yjjA (Uncharacterized protein YjjA) in Bacillus subtilis

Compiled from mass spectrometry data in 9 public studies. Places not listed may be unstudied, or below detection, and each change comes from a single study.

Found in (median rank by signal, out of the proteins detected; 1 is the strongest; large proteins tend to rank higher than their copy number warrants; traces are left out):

- spores and germinating cells — rank 440 of 1500 (1 study)
- cultured cells — rank 480 of 1700 (6 studies, 190 to 760)
- pellicle biofilm — rank 640 of 2500 (1 study)
- spores — rank 930 of 1300 (1 study)

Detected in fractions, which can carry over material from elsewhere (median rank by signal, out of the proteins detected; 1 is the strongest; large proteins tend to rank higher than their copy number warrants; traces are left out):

- cultured cells, soluble fraction — rank 220 of 1700 (1 study)

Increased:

- 3% ethanol (60 min) vs untreated, in Bacillus subtilis PY79 wild-type cells: 1.9× (n=3)
- 3% ethanol (60 min) vs untreated, in stressosome deletion strain, in Bacillus subtilis PY79 cells with clean deletion of rsbRA-rsbS and all other stressosome components: 1.6× (n=3)

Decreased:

- ymcA deletion vs wild type, late exponential phase, in Bacillus subtilis 168 cells grown in LB: 1.6× (n=4)